Title: Bacillus subtilis PTS system glucose-specific EIICBA component (ptsG) [P20166]

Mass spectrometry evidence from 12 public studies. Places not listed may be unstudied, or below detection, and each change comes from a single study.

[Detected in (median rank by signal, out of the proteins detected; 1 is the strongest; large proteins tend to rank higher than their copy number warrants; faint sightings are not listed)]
  cultured cells  rank 200 of 1700 (8 studies, middle half 170 to 280)
  spores  rank 270 of 1500 (2 studies, 210 to 330)
  spores and germinating cells  rank 840 of 1500 (1 study)
  pellicle biofilm  rank 1300 of 2500 (1 study)

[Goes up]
  Bacillus subtilis cultures grown in LB medium at 37 °C | ymcA deletion vs wild type, 60 min after shift to 54 °C | 2x (n=3)
  Bacillus subtilis 168 cells grown in LB | ymcA deletion vs wild type, late exponential phase | 2x (n=4)
  pellicle biofilm of Bacillus subtilis NCIB 3610 | 32 h vs 8 h of biofilm growth | 7.5x (n=3)

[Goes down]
  Bacillus subtilis PY79 wild-type cells | 3% ethanol (60 min) vs untreated | 1.7x (n=3)
  Bacillus subtilis PY79 cells with clean deletion of rsbRA-rsbS and all other stressosome components | 3% ethanol (60 min) vs untreated, in stressosome deletion strain | 2.8x (n=3)
  Bacillus subtilis PY79 cells with stop codons in rsbRA and rsbS and deletion of other stressosome components | 3% ethanol (60 min) vs untreated, in rsbRA/rsbS stop-codon strain | 2.4x (n=3)
  Bacillus subtilis cultures grown in LB medium at 37 °C | 60 min at 54 °C vs before heat shock, wild type | 2x (n=3)
  Bacillus subtilis 168 cells grown in LB | transition phase vs late exponential phase, wild type | 2.1x (n=4)
  Bacillus subtilis 168 cells grown in LB | transition phase vs late exponential phase, ymcA deletion | 1.9x (n=4)
  Bacillus subtilis 168 cells grown in LB | transition phase vs late exponential phase, (p)ppGpp0 mutant | 1.9x (n=4)